# Maternal DEHP exposure and steroids in the brain of female fetal rats

Pregnant Sprague-Dawley rats on a control diet were exposed to di(2-ethylhexyl) phthalate (DEHP), a plasticizer. Brains of their female fetuses were compared with those from unexposed dams. DEHP is hydrolysed in the body to mono(2-ethylhexyl) phthalate (MEHP), which was measured together with a panel of steroid hormones.

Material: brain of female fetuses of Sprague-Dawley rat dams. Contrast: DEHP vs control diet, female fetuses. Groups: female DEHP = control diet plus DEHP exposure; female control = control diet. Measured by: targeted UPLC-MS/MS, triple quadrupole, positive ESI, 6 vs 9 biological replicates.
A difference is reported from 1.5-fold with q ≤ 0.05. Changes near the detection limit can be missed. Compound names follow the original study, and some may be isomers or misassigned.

Of 14 compounds tested, 1 was higher and none lower in “female DEHP” than in “female control”.

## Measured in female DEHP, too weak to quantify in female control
Name	Replicates detected
Mono(2-ethylhexyl) phthalate	6/6

The DEHP metabolite MEHP was found in fetal brains from exposed dams and was not detected in controls, which shows that the exposure reached the fetal brain.